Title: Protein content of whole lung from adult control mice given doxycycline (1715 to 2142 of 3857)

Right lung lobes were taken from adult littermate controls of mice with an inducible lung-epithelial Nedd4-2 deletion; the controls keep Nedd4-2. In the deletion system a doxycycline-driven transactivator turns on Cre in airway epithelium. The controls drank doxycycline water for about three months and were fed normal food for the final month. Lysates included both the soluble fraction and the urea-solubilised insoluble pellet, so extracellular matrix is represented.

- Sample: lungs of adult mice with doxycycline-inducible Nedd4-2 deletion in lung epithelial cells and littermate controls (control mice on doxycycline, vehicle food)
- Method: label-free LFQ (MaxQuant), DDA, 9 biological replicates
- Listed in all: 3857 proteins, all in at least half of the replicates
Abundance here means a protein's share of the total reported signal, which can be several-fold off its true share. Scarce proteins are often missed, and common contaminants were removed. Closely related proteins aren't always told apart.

Gene name	Description	Share (ppm)	Seen in
Gss	Glutathione synthetase	44	9/9
Ybx1	Y-box-binding protein 1	44	9/9
Skp1	S-phase kinase-associated protein 1	44	9/9
Wdr5	WD repeat-containing protein 5	44	9/9
Psmb7	Proteasome subunit beta type-7	44	9/9
Pxdn	Peroxidasin homolog	44	9/9
Mia3	Transport and Golgi organization protein 1 homolog	44	9/9
Nit2	Omega-amidase NIT2	44	9/9
Specc1	Cytospin-B	44	9/9
Acap2	Arf-GAP with coiled-coil, ANK repeat and PH domain-containing protein 2	44	9/9
Gngt2	Guanine nucleotide-binding protein G(I)/G(S)/G(O) subunit gamma-T2	44	9/9
Rbm39	RNA-binding protein 39	44	9/9
Map4k4	Mitogen-activated protein kinase kinase kinase kinase 4	44	9/9
Fam136a	Protein FAM136A	43	9/9
Blmh	Bleomycin hydrolase	43	9/9
Rrp12	RRP12-like protein	43	8/9
Cnp	2',3'-cyclic-nucleotide 3'-phosphodiesterase	43	9/9
Rpl36a	Large ribosomal subunit protein eL42	43	9/9
Apex1	DNA repair nuclease/redox regulator APEX1	43	9/9
Tgfbi	Transforming growth factor-beta-induced protein ig-h3	43	9/9
Brk1	Protein BRICK1	43	9/9
Cul3	Cullin-3	43	9/9
Sparcl1	SPARC-like protein 1	43	9/9
Uaca	Uveal autoantigen with coiled-coil domains and ankyrin repeats	43	9/9
Thy1	Thy-1 membrane glycoprotein	43	9/9
Pyhin1	Pyrin and HIN domain-containing protein 1	43	9/9
F13a1	Coagulation factor XIII A chain	43	9/9
Cbx5	Chromobox protein homolog 5	43	9/9
Sec62	Translocation protein SEC62	43	9/9
Afg3l2	Mitochondrial inner membrane m-AAA protease component AFG3L2	43	9/9
Hsd17b12	Very-long-chain 3-oxoacyl-CoA reductase	43	9/9
Glyr1	Cytokine-like nuclear factor N-PAC	43	9/9
Cstf2	Cleavage stimulation factor subunit 2	43	9/9
Hmox2	Heme oxygenase 2	43	9/9
Azgp1	Zinc-alpha-2-glycoprotein	43	9/9
Ppm1g	Protein phosphatase 1G	42	9/9
Mesd	LRP chaperone MESD	42	9/9
Ndufs8	NADH dehydrogenase [ubiquinone] iron-sulfur protein 8, mitochondrial	42	9/9
Eif4a2	Eukaryotic initiation factor 4A-II	42	9/9
Coro2b	Coronin-2B	42	9/9
Ifi35	Interferon-induced 35 kDa protein homolog	42	9/9
Wnk1	Serine/threonine-protein kinase WNK1	42	9/9
Palm	Paralemmin-1	42	9/9
Cers2	Ceramide synthase 2	42	8/9
Sephs1	Selenide, water dikinase 1	42	9/9
Zmpste24	CAAX prenyl protease 1 homolog	42	9/9
Pygm	Glycogen phosphorylase, muscle form	42	9/9
Ckmt2	Creatine kinase S-type, mitochondrial	42	9/9
Prkci	Protein kinase C iota type	42	9/9
Chtop	Chromatin target of PRMT1 protein	42	9/9
Bcat2	Branched-chain-amino-acid aminotransferase, mitochondrial	42	9/9
Smarce1	SWI/SNF-related matrix-associated actin-dependent regulator of chromatin subfamily E member 1	42	9/9
Sbds	Ribosome maturation protein SBDS	42	9/9
Tomm70	Mitochondrial import receptor subunit TOM70	42	9/9
Ap1m1	AP-1 complex subunit mu-1	42	9/9
Tap2	Antigen peptide transporter 2	42	9/9
Phldb1	Pleckstrin homology-like domain family B member 1	42	9/9
Agfg1	Arf-GAP domain and FG repeat-containing protein 1	42	9/9
P01631	Ig kappa chain V-II region 26-10	41	9/9
Tmx3	Protein disulfide-isomerase TMX3	41	9/9
Eif5b	Eukaryotic translation initiation factor 5B	41	9/9
Pfdn6	Prefoldin subunit 6	41	9/9
Ptgr3	Prostaglandin reductase-3	41	9/9
Tbcb	Tubulin-folding cofactor B	41	9/9
Fgf1	Fibroblast growth factor 1	41	9/9
Trip10	Cdc42-interacting protein 4	41	9/9
Nisch	Nischarin	41	9/9
Magi1	Membrane-associated guanylate kinase, WW and PDZ domain-containing protein 1	41	9/9
Uchl1	Ubiquitin carboxyl-terminal hydrolase isozyme L1	41	9/9
Gapvd1	GTPase-activating protein and VPS9 domain-containing protein 1	41	9/9
Hsd17b8	(3R)-3-hydroxyacyl-CoA dehydrogenase	41	9/9
Myo5a	Unconventional myosin-Va	41	9/9
Psmb5	Proteasome subunit beta type-5	41	9/9
Nop56	Nucleolar protein 56	41	9/9
Gng11	Guanine nucleotide-binding protein G(I)/G(S)/G(O) subunit gamma-11	41	9/9
Erc1	ELKS/Rab6-interacting/CAST family member 1	41	9/9
Stard10	START domain-containing protein 10	41	9/9
Mpp7	MAGUK p55 subfamily member 7	41	9/9
Pml	Protein PML	41	9/9
Pgrmc2	Membrane-associated progesterone receptor component 2	41	9/9
Nek9	Serine/threonine-protein kinase Nek9	41	9/9
Mmrn2	Multimerin-2	40	9/9
Nucb2	Nucleobindin-2	40	9/9
Eif3e	Eukaryotic translation initiation factor 3 subunit E	40	9/9
Strn3	Striatin-3	40	9/9
Gbe1	1,4-alpha-glucan-branching enzyme	40	9/9
Naga	Alpha-N-acetylgalactosaminidase	40	9/9
Rmdn2	Regulator of microtubule dynamics protein 2	40	9/9
Wbp11	WW domain-binding protein 11	40	9/9
Dnm1l	Dynamin-1-like protein	40	9/9
App	Amyloid-beta precursor protein	40	9/9
Snrpg	Small nuclear ribonucleoprotein G	40	9/9
Pkp4	Plakophilin-4	40	9/9
Txlna	Alpha-taxilin	40	9/9
Ptpa	Serine/threonine-protein phosphatase 2A activator	40	9/9
Apoc3	Apolipoprotein C-III	40	9/9
Timm8a1	Mitochondrial import inner membrane translocase subunit Tim8 A	40	9/9
Map1s	Microtubule-associated protein 1S	39	9/9
Ubxn4	UBX domain-containing protein 4	39	9/9
Tmem30a	Cell cycle control protein 50A	39	9/9
Scrn2	Secernin-2	39	9/9
Nop10	H/ACA ribonucleoprotein complex subunit 3	39	9/9
Rpl38	Large ribosomal subunit protein eL38	39	9/9
Ptrh2	Peptidyl-tRNA hydrolase 2, mitochondrial	39	9/9
Ppp1r9b	Neurabin-2	39	9/9
Sltm	SAFB-like transcription modulator	39	9/9
Pon2	Serum paraoxonase/arylesterase 2	39	9/9
Nup93	Nuclear pore complex protein Nup93	39	9/9
Cdc5l	Cell division cycle 5-like protein	39	9/9
Pitrm1	Presequence protease, mitochondrial	39	9/9
Arhgef17	Rho guanine nucleotide exchange factor 17	39	9/9
Dab2ip	Disabled homolog 2-interacting protein	39	9/9
Tsga10	Testis-specific gene 10 protein	39	9/9
Epcam	Epithelial cell adhesion molecule	38	9/9
Rbm25	RNA-binding protein 25	38	9/9
Efemp2	EGF-containing fibulin-like extracellular matrix protein 2	38	9/9
Ptprm	Receptor-type tyrosine-protein phosphatase mu	38	9/9
Rab12	Ras-related protein Rab-12	38	9/9
Zc3h11a	Zinc finger CCCH domain-containing protein 11A	38	9/9
Ncor1	Nuclear receptor corepressor 1	38	8/9
Isg15	Ubiquitin-like protein ISG15	38	9/9
Fdx1	Adrenodoxin, mitochondrial	38	8/9
Snrpe	Small nuclear ribonucleoprotein E	38	9/9
Isoc1	Isochorismatase domain-containing protein 1	38	9/9
Dhrs4	Dehydrogenase/reductase SDR family member 4	38	9/9
Mb	Myoglobin	38	9/9
Eif1ax/Eif1a	Eukaryotic translation initiation factor 1A, X-chromosomal	38	9/9
Limd2	LIM domain-containing protein 2	38	9/9
Ces2c/Ces2e/Ces5a	Acylcarnitine hydrolase	38	9/9
Ndufa7	NADH dehydrogenase [ubiquinone] 1 alpha subcomplex subunit 7	38	9/9
Mapre2	Microtubule-associated protein RP/EB family member 2	38	9/9
Atp13a1	Endoplasmic reticulum transmembrane helix translocase	38	9/9
Cobl	Protein cordon-bleu	38	9/9
Wasl	Actin nucleation-promoting factor WASL	38	9/9
Sart1	U4/U6.U5 tri-snRNP-associated protein 1	38	9/9
Eno3	Beta-enolase	38	9/9
Aup1	Lipid droplet-regulating VLDL assembly factor AUP1	38	9/9
Phactr4	Phosphatase and actin regulator 4	38	9/9
Colec12	Collectin-12	38	9/9
Srrt	Serrate RNA effector molecule homolog	37	9/9
Colgalt1	Procollagen galactosyltransferase 1	37	9/9
Map2k2	Dual specificity mitogen-activated protein kinase kinase 2	37	9/9
Atrx	Transcriptional regulator ATRX	37	9/9
Oxsr1	Serine/threonine-protein kinase OSR1	37	9/9
Dbt	Lipoamide acyltransferase component of branched-chain alpha-keto acid dehydrogenase complex, mitochondrial	37	9/9
Guk1	Guanylate kinase	37	9/9
Emid1	EMI domain-containing protein 1	37	9/9
Smtn	Smoothelin	37	9/9
Add2	Beta-adducin	37	9/9
Cd151	CD151 antigen	37	9/9
Grhpr	Glyoxylate reductase/hydroxypyruvate reductase	37	9/9
Suox	Sulfite oxidase, mitochondrial	37	9/9
Osbpl6	Oxysterol-binding protein-related protein 6	37	9/9
Slco2a1	Solute carrier organic anion transporter family member 2A1	37	8/9
Loxl1	Lysyl oxidase homolog 1	37	9/9
Golga5	Golgin subfamily A member 5	37	9/9
Prrc2a	Protein PRRC2A	37	9/9
Lactb2	Endoribonuclease LACTB2	37	9/9
Ptk2	Focal adhesion kinase 1	37	9/9
Pym1	Partner of Y14 and mago	37	9/9
Jak1	Tyrosine-protein kinase JAK1	37	9/9
Anks1a	Ankyrin repeat and SAM domain-containing protein 1A	37	9/9
Erbin	Erbin	37	9/9
Psme2	Proteasome activator complex subunit 2	36	9/9
Cfd	Complement factor D	36	9/9
Pin1	Peptidyl-prolyl cis-trans isomerase NIMA-interacting 1	36	9/9
Plcg1	1-phosphatidylinositol 4,5-bisphosphate phosphodiesterase gamma-1	36	9/9
Ndufb10	NADH dehydrogenase [ubiquinone] 1 beta subcomplex subunit 10	36	9/9
Stk4	Serine/threonine-protein kinase 4	36	9/9
Dnajc11	DnaJ homolog subfamily C member 11	36	9/9
Rabep2	Rab GTPase-binding effector protein 2	36	9/9
Iah1	Isoamyl acetate-hydrolyzing esterase 1 homolog	36	9/9
Rnps1	RNA-binding protein with serine-rich domain 1	36	9/9
Cttnbp2nl	CTTNBP2 N-terminal-like protein	36	9/9
Ankfy1	Rabankyrin-5	36	9/9
Eci2	Enoyl-CoA delta isomerase 2	36	9/9
Rae1	mRNA export factor	36	9/9
Akr1e2	1,5-anhydro-D-fructose reductase	36	9/9
Eif3h	Eukaryotic translation initiation factor 3 subunit H	36	9/9
P01646	Ig kappa chain V-V region HP 123E6	36	9/9
Eif6	Eukaryotic translation initiation factor 6	36	9/9
Fcho2	F-BAR domain only protein 2	36	9/9
Glrx3	Glutaredoxin-3	36	9/9
Nampt	Nicotinamide phosphoribosyltransferase	36	9/9
Septin5	Septin-5	36	9/9
Nup35	Nucleoporin NUP35	36	9/9
Spcs3	Signal peptidase complex subunit 3	36	9/9
Mtrex	Exosome RNA helicase MTR4	36	9/9
Pgm5	Phosphoglucomutase-like protein 5	36	9/9
Aff1	AF4/FMR2 family member 1	36	9/9
Arl8b	ADP-ribosylation factor-like protein 8B	35	9/9
Sipa1l3	Signal-induced proliferation-associated 1-like protein 3	35	9/9
Camk2g	Calcium/calmodulin-dependent protein kinase type II subunit gamma	35	9/9
Ppp1r18	Phostensin	35	9/9
Atad3a	ATPase family AAA domain-containing protein 3A	35	9/9
Ampd3	AMP deaminase 3	35	9/9
Pitpnb	Phosphatidylinositol transfer protein beta isoform	35	9/9
Znf512	Zinc finger protein 512	35	8/9
Ap2s1	AP-2 complex subunit sigma	35	9/9
Ndufv2	NADH dehydrogenase [ubiquinone] flavoprotein 2, mitochondrial	35	9/9
Stk10	Serine/threonine-protein kinase 10	35	9/9
Anp32e	Acidic leucine-rich nuclear phosphoprotein 32 family member E	35	9/9
Gns	N-acetylglucosamine-6-sulfatase	35	9/9
Ugt1a6/Ugt1a9/Ugt1a7/…	UDP-glucuronosyltransferase 1A6	35	9/9
Sae1	SUMO-activating enzyme subunit 1	35	9/9
Ilf2	Interleukin enhancer-binding factor 2	35	9/9
Emc1	ER membrane protein complex subunit 1	35	9/9
Plekho2	Pleckstrin homology domain-containing family O member 2	35	9/9
Ist1	IST1 homolog	35	9/9
Stx3	Syntaxin-3	35	9/9
Acbd3	Golgi resident protein GCP60	35	9/9
Tek	Angiopoietin-1 receptor	35	9/9
Cc2d1b	Coiled-coil and C2 domain-containing protein 1B	35	9/9
Pacs1	Phosphofurin acidic cluster sorting protein 1	35	9/9
Csk	Tyrosine-protein kinase CSK	35	9/9
Rnase4	Ribonuclease 4	35	9/9
Hck	Tyrosine-protein kinase HCK	35	9/9
Nup155	Nuclear pore complex protein Nup155	35	9/9
Pfkm	ATP-dependent 6-phosphofructokinase, muscle type	35	9/9
Ecm1	Extracellular matrix protein 1	35	9/9
Gpd1	Glycerol-3-phosphate dehydrogenase [NAD(+)], cytoplasmic	35	9/9
Dpp3	Dipeptidyl peptidase 3	35	9/9
Atp6v0a1	V-type proton ATPase 116 kDa subunit a 1	35	8/9
Elane	Neutrophil elastase	35	9/9
Vps26a	Vacuolar protein sorting-associated protein 26A	34	9/9
Nmt1	Glycylpeptide N-tetradecanoyltransferase 1	34	9/9
Adpgk	ADP-dependent glucokinase	34	9/9
Arap1	Arf-GAP with Rho-GAP domain, ANK repeat and PH domain-containing protein 1	34	9/9
Mlf1	Myeloid leukemia factor 1	34	9/9
Klkb1	Plasma kallikrein	34	9/9
Hexb	Beta-hexosaminidase subunit beta	34	9/9
Sp100	Nuclear autoantigen Sp-100	34	6/9
Ppa2	Inorganic pyrophosphatase 2, mitochondrial	34	9/9
Fmnl1	Formin-like protein 1	34	9/9
Prpsap1	Phosphoribosyl pyrophosphate synthase-associated protein 1	34	9/9
Spcs2	Signal peptidase complex subunit 2	34	9/9
Tacc1	Transforming acidic coiled-coil-containing protein 1	34	9/9
Sort1	Sortilin	34	9/9
Cd9	CD9 antigen	34	9/9
Dnajc8	DnaJ homolog subfamily C member 8	34	9/9
Atp11a	Phospholipid-transporting ATPase IH	34	9/9
Mark2	Serine/threonine-protein kinase MARK2	34	9/9
Prkd2	Serine/threonine-protein kinase D2	34	9/9
Vcam1	Vascular cell adhesion protein 1	34	9/9
Cyba	Cytochrome b-245 light chain	34	8/9
Xpnpep1	Xaa-Pro aminopeptidase 1	34	9/9
Ndufb7	NADH dehydrogenase [ubiquinone] 1 beta subcomplex subunit 7	34	9/9
Clpp	ATP-dependent Clp protease proteolytic subunit, mitochondrial	34	9/9
Zc2hc1a	Zinc finger C2HC domain-containing protein 1A	34	9/9
Lrrfip1	Leucine-rich repeat flightless-interacting protein 1	34	9/9
Wipf1	WAS/WASL-interacting protein family member 1	34	9/9
Lmod1	Leiomodin-1	34	9/9
Wfdc2	WAP four-disulfide core domain protein 2	34	9/9
Dhdh	Trans-1,2-dihydrobenzene-1,2-diol dehydrogenase	33	9/9
Csnk2a1	Casein kinase II subunit alpha	33	9/9
Gphn	Gephyrin	33	9/9
Eif2s2	Eukaryotic translation initiation factor 2 subunit 2	33	9/9
Ddx6	Probable ATP-dependent RNA helicase DDX6	33	9/9
Copg2	Coatomer subunit gamma-2	33	9/9
Bag5	BAG family molecular chaperone regulator 5	33	9/9
Ppm1b	Protein phosphatase 1B	33	9/9
Itsn2	Intersectin-2	33	9/9
Trim16	Tripartite motif-containing protein 16	33	9/9
Ppm1a	Protein phosphatase 1A	33	9/9
Edc4	Enhancer of mRNA-decapping protein 4	33	9/9
Usp7	Ubiquitin carboxyl-terminal hydrolase 7	33	9/9
Ddx46	Probable ATP-dependent RNA helicase DDX46	33	9/9
Gmppa	Mannose-1-phosphate guanylyltransferase regulatory subunit alpha	33	9/9
Dhrs11	Dehydrogenase/reductase SDR family member 11	33	9/9
Slc39a7	Zinc transporter SLC39A7	33	8/9
Ctcf	Transcriptional repressor CTCF	33	9/9
Nostrin	Nostrin	33	9/9
Orm1	Alpha-1-acid glycoprotein 1	33	9/9
Eif3k	Eukaryotic translation initiation factor 3 subunit K	33	9/9
Sptlc1	Serine palmitoyltransferase 1	33	9/9
Pdhx	Pyruvate dehydrogenase protein X component, mitochondrial	33	9/9
Me2	NAD-dependent malic enzyme, mitochondrial	33	9/9
Tmem205	Transmembrane protein 205	33	9/9
Pnn	Pinin	33	9/9
Acot13	Acyl-coenzyme A thioesterase 13	33	9/9
H2-Q10	H-2 class I histocompatibility antigen, Q10 alpha chain	33	9/9
Ubtf	Nucleolar transcription factor 1	33	9/9
Hdhd2	Haloacid dehalogenase-like hydrolase domain-containing protein 2	33	9/9
Ddx42	ATP-dependent RNA helicase DDX42	33	9/9
Ensa	Alpha-endosulfine	33	8/9
Rab11fip1	Rab11 family-interacting protein 1	33	9/9
Acad10	Acyl-CoA dehydrogenase family member 10	33	9/9
Lrrc59	Leucine-rich repeat-containing protein 59	32	9/9
Wdr13	WD repeat-containing protein 13	32	9/9
Agpat4	1-acyl-sn-glycerol-3-phosphate acyltransferase delta	32	9/9
Aldh5a1	Succinate-semialdehyde dehydrogenase, mitochondrial	32	9/9
Adh7	All-trans-retinol dehydrogenase [NAD(+)] ADH7	32	9/9
Pde3a	cGMP-inhibited 3',5'-cyclic phosphodiesterase 3A	32	9/9
Slc25a13	Electrogenic aspartate/glutamate antiporter SLC25A13, mitochondrial	32	9/9
Fkbp15	FK506-binding protein 15	32	9/9
Plin1	Perilipin-1	32	9/9
Chordc1	Cysteine and histidine-rich domain-containing protein 1	32	9/9
Ndufb6	NADH dehydrogenase [ubiquinone] 1 beta subcomplex subunit 6	32	9/9
Hdgfl3	Hepatoma-derived growth factor-related protein 3	32	9/9
Sts	Steryl-sulfatase	32	9/9
Cygb	Cytoglobin	32	9/9
Ufd1	Ubiquitin recognition factor in ER-associated degradation protein 1	32	9/9
Psmf1	Proteasome inhibitor PI31 subunit	32	9/9
Snrpf	Small nuclear ribonucleoprotein F	32	9/9
Arpc5	Actin-related protein 2/3 complex subunit 5	32	9/9
Vwa8	von Willebrand factor A domain-containing protein 8	32	9/9
Dkc1	H/ACA ribonucleoprotein complex subunit DKC1	32	9/9
Eps8l1	Epidermal growth factor receptor kinase substrate 8-like protein 1	32	9/9
Ncln	BOS complex subunit NCLN	32	9/9
Pnpo	Pyridoxine-5'-phosphate oxidase	32	8/9
Cpt2	Carnitine O-palmitoyltransferase 2, mitochondrial	32	9/9
Arf4	ADP-ribosylation factor 4	32	7/9
Gps1	COP9 signalosome complex subunit 1	32	9/9
Selenoh	Selenoprotein H	32	9/9
Pds5a	Sister chromatid cohesion protein PDS5 homolog A	32	9/9
Tiprl	TIP41-like protein	32	9/9
Retnlg	Resistin-like gamma	32	5/9
Csrp3	Cysteine and glycine-rich protein 3	32	9/9
Fbn2	Fibrillin-2	32	5/9
Myg1	MYG1 exonuclease	32	9/9
Dock6	Dedicator of cytokinesis protein 6	32	9/9
Otub1	Ubiquitin thioesterase OTUB1	32	9/9
Abcf2	ATP-binding cassette sub-family F member 2	32	9/9
Aspscr1	Tether containing UBX domain for GLUT4	32	9/9
Adam17	Disintegrin and metalloproteinase domain-containing protein 17	32	9/9
Plxna1	Plexin-A1	32	9/9
Rufy1	RUN and FYVE domain-containing protein 1	32	9/9
Fth1	Ferritin heavy chain	32	9/9
Abcc3	ATP-binding cassette sub-family C member 3	32	9/9
Vamp2	Vesicle-associated membrane protein 2	31	9/9
Pak4	Serine/threonine-protein kinase PAK 4	31	9/9
Txndc12	Thioredoxin domain-containing protein 12	31	9/9
Mars1	Methionine--tRNA ligase, cytoplasmic	31	9/9
Mat2b	Methionine adenosyltransferase 2 subunit beta	31	9/9
Pard3b	Partitioning defective 3 homolog B	31	9/9
Rasa3	Ras GTPase-activating protein 3	31	9/9
Pin4	Peptidyl-prolyl cis-trans isomerase NIMA-interacting 4	31	9/9
Fech	Ferrochelatase, mitochondrial	31	9/9
Ppp6c	Serine/threonine-protein phosphatase 6 catalytic subunit	31	9/9
Psma4	Proteasome subunit alpha type-4	31	9/9
Map2k4	Dual specificity mitogen-activated protein kinase kinase 4	31	9/9
Plscr1	Phospholipid scramblase 1	31	9/9
Cops3	COP9 signalosome complex subunit 3	31	9/9
Adss2	Adenylosuccinate synthetase isozyme 2	31	9/9
Rbp4	Retinol-binding protein 4	31	9/9
Gmds	GDP-mannose 4,6 dehydratase	31	9/9
Atl2	Atlastin-2	31	9/9
Arpc1a	Actin-related protein 2/3 complex subunit 1A	31	9/9
Ptpn1	Tyrosine-protein phosphatase non-receptor type 1	31	9/9
Sdf2l1	Stromal cell-derived factor 2-like protein 1	31	9/9
Clasp2	CLIP-associating protein 2	31	9/9
Hpcal1	Hippocalcin-like protein 1	31	9/9
Kpna4	Importin subunit alpha-3	31	9/9
Memo1	Protein MEMO1	31	9/9
Carhsp1	Calcium-regulated heat stable protein 1	30	9/9
C5	Complement C5	30	9/9
Gorasp2	Golgi reassembly-stacking protein 2	30	9/9
Ube2o	(E3-independent) E2 ubiquitin-conjugating enzyme UBE2O	30	9/9
Cmas	N-acylneuraminate cytidylyltransferase	30	9/9
Baiap2	BAR/IMD domain-containing adapter protein 2	30	9/9
Sumo1	Small ubiquitin-related modifier 1	30	9/9
Ndufb9	NADH dehydrogenase [ubiquinone] 1 beta subcomplex subunit 9	30	9/9
Arap3	Arf-GAP with Rho-GAP domain, ANK repeat and PH domain-containing protein 3	30	9/9
Fahd2a	Oxaloacetate tautomerase Fahd2a, mitochondrial	30	9/9
Agap1	Arf-GAP with GTPase, ANK repeat and PH domain-containing protein 1	30	9/9
Pdia5	Protein disulfide-isomerase A5	30	9/9
Stxbp3	Syntaxin-binding protein 3	30	9/9
Ndufb8	NADH dehydrogenase [ubiquinone] 1 beta subcomplex subunit 8, mitochondrial	30	9/9
Llgl1	Lethal(2) giant larvae protein homolog 1	30	9/9
Gnb4	Guanine nucleotide-binding protein subunit beta-4	30	9/9
Itch	E3 ubiquitin-protein ligase Itchy	30	9/9
Xrn2	5'-3' exoribonuclease 2	30	9/9
Rprd1b	Regulation of nuclear pre-mRNA domain-containing protein 1B	30	9/9
Stx11	Syntaxin-11	30	9/9
Cyth3	Cytohesin-3	30	9/9
Elob	Elongin-B	30	9/9
Arhgap6	Rho GTPase-activating protein 6	30	9/9
Ephb4	Ephrin type-B receptor 4	30	9/9
Ccdc22	Coiled-coil domain-containing protein 22	30	9/9
Cpn2	Carboxypeptidase N subunit 2	30	9/9
Ipo5	Importin-5	30	9/9
Tap1	Antigen peptide transporter 1	30	9/9
Rps6ka1	Ribosomal protein S6 kinase alpha-1	30	7/9
Nfib	Nuclear factor 1 B-type	30	9/9
Lamp3	Lysosome-associated membrane glycoprotein 3	30	7/9
Abcd3	ATP-binding cassette sub-family D member 3	30	9/9
Rpia	Ribose-5-phosphate isomerase	30	9/9
Pir	Pirin	30	9/9
Ndufa12	NADH dehydrogenase [ubiquinone] 1 alpha subcomplex subunit 12	30	9/9
Ociad1	OCIA domain-containing protein 1	30	9/9
Slain2	SLAIN motif-containing protein 2	30	9/9
Mob1a	MOB kinase activator 1A	30	9/9
Pard3	Partitioning defective 3 homolog	30	9/9
Nop58	Nucleolar protein 58	30	9/9
Zc3h18	Zinc finger CCCH domain-containing protein 18	30	9/9
Arpin	Arpin	29	9/9
Luzp1	Leucine zipper protein 1	29	9/9
Tmx1	Thioredoxin-related transmembrane protein 1	29	9/9
Ero1a	ERO1-like protein alpha	29	7/9
Fkbp5	Peptidyl-prolyl cis-trans isomerase FKBP5	29	9/9
Galnt2	Polypeptide N-acetylgalactosaminyltransferase 2	29	9/9
Ahcyl1	S-adenosylhomocysteine hydrolase-like protein 1	29	9/9
Anp32b	Acidic leucine-rich nuclear phosphoprotein 32 family member B	29	9/9
Tbc1d10b	TBC1 domain family member 10B	29	9/9
Marcks	Myristoylated alanine-rich C-kinase substrate	29	9/9
Psmd7	26S proteasome non-ATPase regulatory subunit 7	29	8/9
Arfgap2	ADP-ribosylation factor GTPase-activating protein 2	29	9/9
Gatad2a	Transcriptional repressor p66 alpha	29	9/9
Pef1	Peflin	29	9/9
Naa10/Naa11	N-alpha-acetyltransferase 10	29	9/9
Api5	Apoptosis inhibitor 5	29	9/9
Syk	Tyrosine-protein kinase SYK	29	9/9
Abhd12	Lysophosphatidylserine lipase ABHD12	29	9/9
Smu1	WD40 repeat-containing protein SMU1	29	9/9
Bola2	BolA-like protein 2	29	9/9
Srpra	Signal recognition particle receptor subunit alpha	29	9/9
Tollip	Toll-interacting protein	29	9/9
Rcc1	Regulator of chromosome condensation	29	9/9
Myl1	Myosin light chain 1/3, skeletal muscle isoform	29	7/9
Rela	Transcription factor p65	29	9/9
Peak1	Inactive tyrosine-protein kinase PEAK1	29	9/9
Frmd4b	FERM domain-containing protein 4B	29	9/9
Mdm1	Nuclear protein MDM1	29	9/9
Ssr3	Translocon-associated protein subunit gamma	29	9/9
Prkar2b	cAMP-dependent protein kinase type II-beta regulatory subunit	28	9/9
Chmp5	Charged multivesicular body protein 5	28	9/9
Lamtor5	Ragulator complex protein LAMTOR5	28	9/9
Tra2a	Transformer-2 protein homolog alpha	28	9/9